## Lysosome-associated membrane glycoprotein 5 (LAMP5) in Homo sapiens

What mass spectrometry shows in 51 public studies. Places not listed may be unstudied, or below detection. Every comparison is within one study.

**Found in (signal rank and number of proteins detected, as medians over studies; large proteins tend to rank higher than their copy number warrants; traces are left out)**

substantia nigra [no. 560 of 3200 (4 studies, 380 to 650)]
OCI-AML3 cells [no. 1500 of 4300 (3 studies, 1200 to 2000)]
SK-N-BE(2)-C cells [no. 1600 of 4700 (1 study)]
temporal cortex [no. 1600 of 4800 (2 studies, 1500 to 1700)]
olfactory bulb [no. 1400 of 3000 (2 studies, 1300 to 1500)]
SIG-M5 cells [no. 2100 of 5800 (1 study)]
dentate gyrus [no. 1900 of 4900 (1 study)]
BE(2)-C cells [no. 2400 of 7400 (1 study)]
frontal cortex [no. 1900 of 4100 (1 study)]
AML cells [no. 2300 of 6200 (2 studies, 1400 to 3200)]
brainstem [no. 2000 of 4000 (1 study)]
MM.1S cells [no. 2300 of 5400 (3 studies, 2300 to 5700)]
prefrontal cortex [no. 3200 of 8500 (1 study)]
U937 cells [no. 2600 of 4900 (3 studies, 2000 to 3600)]
temporal lobe [no. 2400 of 3800 (1 study)]
iPSC-derived dopaminergic neurons [no. 3700 of 8800 (1 study)]
MV4-11 cells [no. 3100 of 6300 (6 studies, 1500 to 5100)]
THP-1 cells [no. 3200 of 6000 (3 studies, 2200 to 4000)]
cerebral cortex [no. 3400 of 6200 (2 studies, 3100 to 3700)]
Ramos cells [no. 3500 of 6600 (1 study)]
bone marrow plasma cells [no. 2700 of 3900 (1 study)]
iPSC-derived neuronal cells [no. 3900 of 7600 (1 study)]
MOLM-13 cells [no. 4000 of 7600 (2 studies, 3800 to 4100)]
SH-SY5Y cells [no. 4400 of 8700 (5 studies, 1300 to 6100)]
EOL-1 cells [no. 3600 of 5900 (1 study)]
iPSC-derived neural cells [no. 4600 of 8300 (1 study)]
RS4;11 cells [no. 3900 of 5800 (1 study)]
OCI-AML5 cells [no. 4000 of 5900 (1 study)]
KCNR cells [no. 5100 of 8700 (1 study)]
NCI-H929 cells [no. 5500 of 8500 (1 study)]
JJN-3 cells [no. 5500 of 8400 (1 study)]
MAST109 cells [no. 6100 of 8700 (1 study)]

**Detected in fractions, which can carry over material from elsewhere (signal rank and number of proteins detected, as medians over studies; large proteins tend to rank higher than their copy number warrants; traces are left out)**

CD138+ myeloma plasma cells, cell surface [no. 71 of 330 (1 study)]
myeloma plasma cells, cell surface [no. 420 of 2000 (1 study)]
SK-N-BE(2)-C cells, plasma membrane [no. 930 of 4900 (1 study)]
NBL-S cells, plasma membrane [no. 1300 of 4800 (1 study)]

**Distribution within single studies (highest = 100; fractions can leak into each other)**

OCI-AML3 cells 100, SIG-M5 cells 88, U-937 cells 29, EOL-1 cells 29, down to OCI-AML2 cells 3

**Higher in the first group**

14 days of differentiation (PBS) vs undifferentiated [human neural stem cells differentiated in culture for 14 days vs human neural stem cells in culture]: 6.6-fold (n=3)
DOT1L inhibitor plus EZH2 inhibitor vs DMSO [human OCI-Ly18 diffuse large B cell lymphoma cells]: 3.5-fold (n=4)
fragile X syndrome vs control [neurons differentiated from human pluripotent stem cells]: quantified only in FXS (n=4)
heterozygous USP7 knockout vs wild type, undifferentiated [human SH-SY5Y neuroblastoma cells]: 3.6-fold (n=3)
FT671 vs DMSO, undifferentiated [human SH-SY5Y neuroblastoma cells]: 2.5-fold (n=3)

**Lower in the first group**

TGS1 knockdown vs control shRNA [human acute myeloid leukaemia cells]: 3.2-fold (n=3)
subarachnoid hemorrhage vs control [cerebrospinal fluid from human patients]: 2-fold (n=4)
large cell carcinoma vs adenocarcinoma [early-stage non-small cell lung cancer tumours]: 1.5-fold (n=22)
CP-456773 (125 µg/mL, 24 h) vs untreated [human MOLM-13 acute myeloid leukemia cells]: 1.4-fold (n=3)
crenolanib plus HPI-1 combination vs DMSO control [human MOLM-14 acute myeloid leukemia cells]: 1.3-fold (n=3)
100 nM crenolanib vs DMSO control [extracellular vesicles secreted by human MOLM-14 acute myeloid leukemia cells]: 1.4-fold (n=3)
10 nM crenolanib plus 50 nM HPI-1 vs DMSO control [extracellular vesicles secreted by human MOLM-14 acute myeloid leukemia cells]: 1.4-fold (n=3)
ALKAL2 (24 h) vs untreated [human NB1 neuroblastoma cells]: 1.4-fold (n=2)
differentiation for 10 days vs undifferentiated, wild type [human SH-SY5Y neuroblastoma cells]: 29-fold (n=3)
semantic dementia vs non-demented controls [laser-microdissected grey matter of temporal cortex from human post-mortem brain]: 1.7-fold (n=22)
PMA-differentiated M0 macrophages vs undifferentiated THP-1 monocytes [PMA-differentiated human THP-1 macrophages vs human THP-1 cells]: quantified only in THP-1 monocytes (n=3)

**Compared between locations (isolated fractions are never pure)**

density fraction 4 (endo-lysosomal-enriched EVs) vs fraction 1 (plasma membrane-enriched EVs) [extracellular vesicles isolated by density gradient from postmortem brain tissue of individuals with Alzheimer's disease]: 2-fold higher (n=8)
isolated cerebral vessels vs bulk cortical tissue [cortical brain tissue of healthy adult humans]: 4.4-fold lower (n=4)